Rat L6 cells at day 3 of myotube differentiation compared with undifferentiated myoblasts: membrane-enriched proteome (1 to 186 of 2240)

Rat L6 skeletal myoblasts were differentiated in low-serum medium (2% instead of 10% fetal bovine serum), and cells after three days were compared with undifferentiated myoblasts. Proteins were taken from the sodium carbonate-insoluble pellet after ultracentrifugation, which is a membrane-enriched fraction.

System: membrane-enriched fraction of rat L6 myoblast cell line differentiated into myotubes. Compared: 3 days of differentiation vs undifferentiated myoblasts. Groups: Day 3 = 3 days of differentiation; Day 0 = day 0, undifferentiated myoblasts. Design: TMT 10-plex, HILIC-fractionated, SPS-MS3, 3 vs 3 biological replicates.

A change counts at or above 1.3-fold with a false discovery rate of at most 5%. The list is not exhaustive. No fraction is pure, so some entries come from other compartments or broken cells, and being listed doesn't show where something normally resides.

Of 6207 proteins compared, 1100 were higher and 1140 lower in “Day 3” than in “Day 0”.

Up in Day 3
* Vamp1, Vesicle-associated membrane protein 1  7.7-fold, 3/3 agree, q=0.0006
* Tnnt3, Isoform of P09739, Troponin T, fast skeletal muscle  5.6-fold, 3/3 agree, q=8e-05
* Smyd1, Protein Smyd1  5.3-fold, 3/3 agree, q=4e-05
* Myh3, Isoform of P12847, Myosin-3  5.2-fold, 3/3 agree, q=3e-06
* Lsmem1, Protein Lsmem1  5.2-fold, 3/3 agree, q=4e-05
* Osbpl2, Oxysterol-binding protein  5.1-fold, 2/2 agree, q=0.007
* Cacng1, Isoform of P97707, Voltage-dependent calcium channel gamma subunit  5.1-fold, 3/3 agree, q=0.0007
* Cyp4f4, Cytochrome P450 4F4  4.4-fold, 2/2 agree, q=0.008
* Fgf13, Isoform of Q9ERW3, Fibroblast growth factor  4.3-fold, 3/3 agree, q=2e-05
* D3Z874, Uncharacterized protein  4.2-fold, 3/3 agree, q=5e-05
* Ctsh, Isoform of P00786, Pro-cathepsin H  4.2-fold, 3/3 agree, q=1e-05
* Myl11, Myosin regulatory light chain 11  4.1-fold, 3/3 agree, q=3e-06
* Ckm, Isoform of P00564, Creatine kinase M-type  4.1-fold, 3/3 agree, q=2e-05
* Tm7sf2, Protein Tm7sf2  4-fold, 3/3 agree, q=2e-05
* Ldb3, Protein Ldb3  4-fold, 3/3 agree, q=2e-05
* Tnni2, Isoform of P27768, Troponin I, fast skeletal muscle  4-fold, 3/3 agree, q=4e-05
* Myh1, Isoform of Q29RW1, Protein Myh1  3.9-fold, 3/3 agree, q=3e-06
* Flvcr2, Isoform of P60815, Feline leukemia virus subgroup C receptor-related protein 2  3.9-fold, 3/3 agree, q=3e-05
* Folr1, Folate receptor 1 (Adult), isoform CRA_b  3.9-fold, 3/3 agree, q=2e-05
* Bin1, Isoform of O08839, Myc box-dependent-interacting protein 1  3.9-fold, 3/3 agree, q=1e-05
* Gyg1, Glycogenin-1  3.8-fold, 3/3 agree, q=2e-05
* Myl4, Myosin light chain 4  3.7-fold, 3/3 agree, q=0.0001
* Hrc, Histidine rich calcium binding protein, isoform CRA_b  3.7-fold, 3/3 agree, q=1e-05
* Cacnb1, Isoform of P54283, Voltage-dependent L-type calcium channel subunit beta-1  3.6-fold, 3/3 agree, q=2e-05
* Myl6b, Isoform of M0RDP3, Protein Myl6b  3.6-fold, 3/3 agree, q=1e-05
* Ttn, Titin  3.6-fold, 3/3 agree, q=3e-05
* Slc43a2, Protein Slc43a2  3.5-fold, 3/3 agree, q=1e-05
* Prkab2, Isoform of Q9QZH4, 5'-AMP-activated protein kinase subunit beta-2  3.5-fold, 3/3 agree, q=3e-05
* Jsrp1, Protein Jsrp1  3.5-fold, 3/3 agree, q=2e-05
* Tmem38b, Trimeric intracellular cation channel type B  3.5-fold, 3/3 agree, q=2e-05
* Tmem38a, Isoform of A6ZIQ8, Transmembrane protein 38a (Predicted), isoform CRA_b  3.4-fold, 3/3 agree, q=5e-05
* Tnnc2, Protein Tnnc2  3.4-fold, 2/2 agree, q=0.0003
* C1qtnf5, Complement C1q tumor necrosis factor-related protein 5  3.4-fold, 3/3 agree, q=0.0001
* Myom1, Protein Myom1  3.3-fold, 3/3 agree, q=1e-05
* Unc45b, Protein Unc45b  3.2-fold, 3/3 agree, q=2e-05
* Tm6sf1, Protein Tm6sf1  3.2-fold, 3/3 agree, q=0.003
* Ehbp1l1, Protein Ehbp1l1  3.2-fold, 3/3 agree, q=1e-05
* Cyp46a1, Cyp46a1 protein  3.2-fold, 3/3 agree, q=1e-05
* Sts, Isoform of P15589, Steroid sulfatase  3.1-fold, 3/3 agree, q=4e-05
* Asgr2, Asialoglycoprotein receptor 2  3.1-fold, 2/2 agree, q=0.0009
* Trim55, Tripartite motif-containing protein 55  3.1-fold, 3/3 agree, q=3e-05
* Tnni1, Isoform of P13413, Troponin I, slow skeletal muscle  3-fold, 3/3 agree, q=1e-05
* Tnnc1, Cardiac troponin C  3-fold, 3/3 agree, q=0.0004
* Slc25a29, Mitochondrial basic amino acids transporter  3-fold, 3/3 agree, q=1e-05
* LOC100361913, Protein LOC100361913  3-fold, 3/3 agree, q=0.0001
* Slc25a37, Mitoferrin-1  3-fold, 3/3 agree, q=0.005
* Mpi, Mannose-6-phosphate isomerase  3-fold, 3/3 agree, q=8e-05
* Tnnt2, Troponin T, cardiac muscle  3-fold, 3/3 agree, q=0.0005
* Cacna1s, Isoform of Q02485, Voltage-dependent L-type calcium channel subunit alpha-1S  2.9-fold, 3/3 agree, q=2e-05
* Fhl1, Isoform of Q9WUH4, Four and a half LIM domains 1  2.9-fold, 3/3 agree, q=1e-05
* Naca, Protein Naca  2.9-fold, 3/3 agree, q=3e-05
* Csrp3, Isoform of P50463, Cysteine and glycine-rich protein 3  2.9-fold, 3/3 agree, q=0.002
* Camk2a, Calcium/calmodulin-dependent protein kinase type II subunit alpha  2.9-fold, 3/3 agree, q=0.0001
* Srpk3, Protein Srpk3  2.8-fold, 3/3 agree, q=3e-05
* LOC691960, Isoform of Q62773, Sodium/nucleoside cotransporter  2.8-fold, 2/2 agree, q=0.003
* Cdnf, Cerebral dopamine neurotrophic factor  2.8-fold, 2/2 agree, q=0.002
* Dpp7, Dipeptidyl peptidase 2  2.7-fold, 3/3 agree, q=1e-05
* Npc2, Niemann Pick type C2  2.7-fold, 3/3 agree, q=1e-05
* Slc29a1, Equilibrative nucleoside transporter 1  2.7-fold, 3/3 agree, q=3e-05
* Atp2a1, Sarcoplasmic/endoplasmic reticulum calcium ATPase 1  2.7-fold, 3/3 agree, q=2e-05
* Bdh2, Isoform of D4A1J4, 3-hydroxybutyrate dehydrogenase type 2  2.7-fold, 3/3 agree, q=5e-05
* Myoz2, Myozenin 2 (Predicted), isoform CRA_a  2.7-fold, 3/3 agree, q=0.001
* Eno3, Beta-enolase  2.6-fold, 3/3 agree, q=2e-05
* Casq2, Isoform of P51868, Calsequestrin  2.6-fold, 3/3 agree, q=7e-05
* Uap1l1, Protein Uap1l1  2.6-fold, 3/3 agree, q=3e-05
* LOC291543, Protein LOC291543  2.6-fold, 2/2 agree, q=0.002
* Cap2, Adenylyl cyclase-associated protein 2  2.6-fold, 3/3 agree, q=1e-05
* Glb1, Beta-galactosidase  2.6-fold, 3/3 agree, q=1e-05
* Setd7, Histone-lysine N-methyltransferase SETD7  2.6-fold, 3/3 agree, q=4e-05
* Mybph, Isoform of O88599, Myosin binding protein H  2.6-fold, 3/3 agree, q=5e-05
* Slc2a4, Solute carrier family 2, facilitated glucose transporter member 4  2.6-fold, 3/3 agree, q=5e-05
* Gla, Protein Gla  2.6-fold, 3/3 agree, q=5e-05
* Klhl41, Kelch-like protein 41  2.6-fold, 3/3 agree, q=2e-05
* Rtn2, Reticulon-2  2.6-fold, 3/3 agree, q=1e-05
* Art1, NAD(P)(+)--arginine ADP-ribosyltransferase  2.5-fold, 3/3 agree, q=0.002
* Fyco1, FYVE and coiled-coil domain containing 1 (Predicted)  2.5-fold, 3/3 agree, q=3e-05
* Ctsd, Cathepsin D  2.5-fold, 3/3 agree, q=1e-05
* Tmem2, Protein Tmem2  2.5-fold, 3/3 agree, q=1e-05
* Gprc5c, G-protein coupled receptor family C group 5 member C  2.5-fold, 3/3 agree, q=2e-05
* Podnl1, Protein Podnl1  2.5-fold, 3/3 agree, q=2e-05
* Gpnmb, Transmembrane glycoprotein NMB  2.5-fold, 3/3 agree, q=8e-05
* Dtna, Dystrobrevin  2.5-fold, 3/3 agree, q=3e-05
* Mapkapk5, Protein Mapkapk5  2.5-fold, 2/2 agree, q=0.02
* Itgb1bp2, Integrin beta 1 binding protein 2 (Predicted)  2.4-fold, 3/3 agree, q=0.0004
* Igfbp6, Insulin-like growth factor-binding protein 6  2.4-fold, 3/3 agree, q=2e-05
* Srpx2, Sushi repeat-containing protein SRPX2  2.4-fold, 3/3 agree, q=0.004
* Ctsa, Protective protein for beta-galactosidase  2.4-fold, 3/3 agree, q=1e-05
* Dclk1, Isoform of O08875, Serine/threonine-protein kinase DCLK1  2.4-fold, 3/3 agree, q=0.0002
* Tead4, Protein Tead4  2.4-fold, 3/3 agree, q=0.0001
* Ccdc58, Coiled-coil domain containing 58 (Predicted), isoform CRA_c  2.4-fold, 3/3 agree, q=4e-05
* RGD1565368, Glyceraldehyde-3-phosphate dehydrogenase  2.4-fold, 3/3 agree, q=2e-05
* Gaa, Lysosomal alpha-glucosidase  2.4-fold, 3/3 agree, q=2e-05
* Cpq, Carboxypeptidase Q  2.4-fold, 3/3 agree, q=2e-05

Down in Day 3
* Npr3, Atrial natriuretic peptide receptor 3  10-fold, 3/3 agree, q=3e-06
* Kif23, Isoform of D4AAG4, Kinesin-like protein  5.7-fold, 3/3 agree, q=1e-05
* Lrrc15, Isoform of P23385, Leucine-rich repeat-containing protein 15  4.4-fold, 3/3 agree, q=3e-06
* Dpep2, Dipeptidase 2  4.4-fold, 3/3 agree, q=1e-05
* C3, Isoform of P01026, Complement C3  4-fold, 3/3 agree, q=3e-05
* Alcam, CD166 antigen  4-fold, 3/3 agree, q=1e-05
* Cd48, CD48 antigen  4-fold, 3/3 agree, q=2e-05
* Cd109, Protein Cd109  3.7-fold, 3/3 agree, q=1e-05
* Adam12, Protein Adam12  3.6-fold, 3/3 agree, q=1e-05
* Sepn1, Protein Sepn1  3.5-fold, 3/3 agree, q=1e-05
* Dhrs9, Dehydrogenase/reductase SDR family member 9  3.4-fold, 3/3 agree, q=1e-05
* Fads1, Acyl-CoA (8-3)-desaturase  3.4-fold, 3/3 agree, q=4e-05
* Cadm4, Cell adhesion molecule 4  3.4-fold, 3/3 agree, q=1e-05
* Racgap1, Protein Racgap1  3.3-fold, 3/3 agree, q=2e-05
* St3gal5, Lactosylceramide alpha-2,3-sialyltransferase  3.3-fold, 3/3 agree, q=1e-05
* Ptgfrn, Isoform of Q62786, Prostaglandin F2 receptor negative regulator  3.3-fold, 3/3 agree, q=1e-05
* Reck, Protein Reck  3.2-fold, 3/3 agree, q=2e-05
* Sema4b, Protein Sema4b  3.2-fold, 3/3 agree, q=0.0009
* Ece1, Endothelin-converting enzyme 1  3.2-fold, 3/3 agree, q=2e-05
* Ggta1, N-acetyllactosaminide alpha-1,3-galactosyltransferase  3.2-fold, 2/2 agree, q=0.001
* Rab3d, GTP-binding protein Rab-3D  3.1-fold, 2/2 agree, q=0.0009
* Plau, Urokinase-type plasminogen activator  3-fold, 3/3 agree, q=2e-05
* Iqgap3, Protein Iqgap3  2.9-fold, 3/3 agree, q=4e-05
* Sdc1, Syndecan-1  2.9-fold, 3/3 agree, q=2e-05
* Reep4, Receptor expression-enhancing protein 4  2.9-fold, 3/3 agree, q=0.0001
* Arl6ip1, ADP-ribosylation factor-like 6 interacting protein 1  2.9-fold, 3/3 agree, q=2e-05
* Thy1, Thy-1 membrane glycoprotein  2.9-fold, 3/3 agree, q=1e-05
* Fxyd5, FXYD domain-containing ion transport regulator 5  2.9-fold, 3/3 agree, q=0.001
* Adgrg1, Isoform of Q8K3V3, G-protein-coupled receptor 56  2.9-fold, 3/3 agree, q=0.003
* Cit, Citron rho-interacting kinase  2.8-fold, 2/2 agree, q=0.002
* Slc7a11, Protein Slc7a11  2.8-fold, 3/3 agree, q=1e-05
* Gpc6, Protein Gpc6  2.8-fold, 3/3 agree, q=1e-05
* LOC100361830, Translocating chain-associated membrane protein  2.8-fold, 3/3 agree, q=2e-05
* P4ha3, Isoform of Q6W3E9, Prolyl 4-hydroxylase subunit alpha-3  2.7-fold, 3/3 agree, q=1e-05
* Fzd1, Isoform of Q08463, Frizzled homolog 1 (Drosophila)  2.7-fold, 3/3 agree, q=3e-05
* Vldlr, Isoform of P98166, Very low-density lipoprotein receptor  2.7-fold, 3/3 agree, q=5e-05
* Diaph3, Protein diaphanous homolog 3  2.7-fold, 2/2 agree, q=0.0005
* Mrc2, Isoform of Q4TU93, C-type mannose receptor 2  2.7-fold, 3/3 agree, q=2e-05
* Dnajc9, DnaJ (Hsp40) homolog, subfamily C, member 9 (Predicted)  2.7-fold, 3/3 agree, q=4e-05
* Thbs2, Protein Thbs2  2.7-fold, 3/3 agree, q=2e-05
* Sv2a, Synaptic vesicle glycoprotein 2A  2.7-fold, 3/3 agree, q=3e-05
* Lrrc8e, Volume-regulated anion channel subunit LRRC8E  2.7-fold, 3/3 agree, q=2e-05
* Gas6, Growth arrest-specific protein 6  2.7-fold, 3/3 agree, q=0.0001
* Fam3c, Isoform of Q810F4, Protein FAM3C  2.7-fold, 3/3 agree, q=2e-05
* Chsy1, Carbohydrate (Chondroitin) synthase 1 (Predicted)  2.7-fold, 3/3 agree, q=2e-05
* Rbm3, RNA-binding protein 3  2.6-fold, 3/3 agree, q=2e-05
* Lox, Protein-lysine 6-oxidase  2.6-fold, 3/3 agree, q=1e-05
* Ptma, Prothymosin alpha  2.6-fold, 3/3 agree, q=0.002
* Epha2, Eph receptor A2 (Predicted)  2.6-fold, 3/3 agree, q=2e-05
* Zdhhc13, Palmitoyltransferase  2.6-fold, 3/3 agree, q=2e-05
* Plaur, Isoform of P49616, Urokinase plasminogen activator surface receptor  2.6-fold, 3/3 agree, q=2e-05
* Col1a1, Collagen alpha-1(I) chain  2.5-fold, 3/3 agree, q=2e-05
* Fads2, Acyl-CoA 6-desaturase  2.5-fold, 3/3 agree, q=5e-05
* Gypc, Glycophorin-C  2.5-fold, 3/3 agree, q=5e-05
* Itga11, Protein Itga11  2.5-fold, 3/3 agree, q=3e-05
* Cd82, CD82 antigen  2.5-fold, 3/3 agree, q=2e-05
* Casc4, Protein Casc4  2.5-fold, 3/3 agree, q=2e-05
* Tenm2, Teneurin-2  2.5-fold, 3/3 agree, q=0.0001
* Smo, Protein smoothened  2.5-fold, 3/3 agree, q=9e-05
* Gng2, Guanine nucleotide-binding protein subunit gamma  2.5-fold, 3/3 agree, q=0.0006
* Rrbp1, Protein Rrbp1  2.5-fold, 3/3 agree, q=1e-05
* Epb41l4a, Erythrocyte protein band 4.1-like 4a  2.5-fold, 3/3 agree, q=7e-05
* B3gnt2, Protein B3gnt2  2.5-fold, 2/2 agree, q=0.0006
* RGD1560455, Protein RGD1560455  2.5-fold, 3/3 agree, q=9e-05
* Slc1a5, Isoform of D3ZJ25, Amino acid transporter  2.5-fold, 3/3 agree, q=2e-05
* Acsl5, Isoform of O88813, Long-chain-fatty-acid--CoA ligase 5  2.5-fold, 3/3 agree, q=4e-05
* Tenm3, Protein Tenm3  2.4-fold, 3/3 agree, q=2e-05
* Vimp, Isoform of Q8VHV8, Selenoprotein S  2.4-fold, 3/3 agree, q=1e-05
* Itga1, Integrin alpha-1  2.4-fold, 3/3 agree, q=6e-05
* Adpgk, ADP-dependent glucokinase, isoform CRA_a  2.4-fold, 3/3 agree, q=2e-05
* Wbscr17, Protein Wbscr17  2.4-fold, 3/3 agree, q=4e-05
* Prr11, Protein Prr11  2.4-fold, 3/3 agree, q=0.0007
* Avpr1a, Vasopressin V1a receptor  2.4-fold, 3/3 agree, q=0.0001
* Bet1l, Isoform of O35152, BET1-like protein  2.4-fold, 3/3 agree, q=2e-05
* Ddr2, Protein Ddr2  2.4-fold, 3/3 agree, q=2e-05
* Mr1, Isoform of O19477, MHC class I-like sequence (Mapped)  2.4-fold, 2/2 agree, q=0.003
* Qsox2, Sulfhydryl oxidase  2.4-fold, 3/3 agree, q=2e-05
* Chst14, Carbohydrate (N-acetylgalactosamine 4-0) sulfotransferase 14  2.4-fold, 3/3 agree, q=7e-05
* Col3a1, Collagen alpha-1(III) chain  2.4-fold, 3/3 agree, q=4e-05
* Spry1, Protein Spry1  2.4-fold, 3/3 agree, q=4e-05
* Atp10a, Phospholipid-transporting ATPase  2.4-fold, 2/2 agree, q=0.0009
* Ptk7, Protein Ptk7  2.4-fold, 3/3 agree, q=2e-05
* Stmn1, Stathmin  2.4-fold, 3/3 agree, q=2e-05
* Spry4, Protein Spry4  2.4-fold, 3/3 agree, q=5e-05
* Top2a, Isoform of P41516, DNA topoisomerase 2  2.3-fold, 3/3 agree, q=2e-05
* Incenp, Protein Incenp  2.3-fold, 3/3 agree, q=0.0002
* Lrrc8c, Volume-regulated anion channel subunit LRRC8C  2.3-fold, 3/3 agree, q=2e-05
* Spn, Isoform of P13838, Leukosialin  2.3-fold, 3/3 agree, q=3e-05
* Adgrl2, Adhesion G protein-coupled receptor L2  2.3-fold, 3/3 agree, q=3e-05
* Ephb4, Protein Ephb4  2.3-fold, 3/3 agree, q=3e-05
* H1fx, Protein H1fx  2.3-fold, 3/3 agree, q=7e-05
* Fzd2, Isoform of Q08464, Frizzled-2  2.3-fold, 3/3 agree, q=2e-05
* Trpv2, Isoform of Q9WUD2, Transient receptor potential cation channel subfamily V member 2  2.3-fold, 3/3 agree, q=0.0006

Sarcomeric and excitation-contraction coupling proteins dominate the rises, including embryonic myosin heavy chain, myosin light chains, titin, LDB3, BIN1, JSRP1 and calcium channel subunits. The falls include the cell-division proteins KIF23, RACGAP1 and IQGAP3, consistent with cell-cycle exit, and fibroblast-like surface markers such as THY1 and ALCAM. Glycosylation enzymes ST3GAL5 and GGTA1 also decline.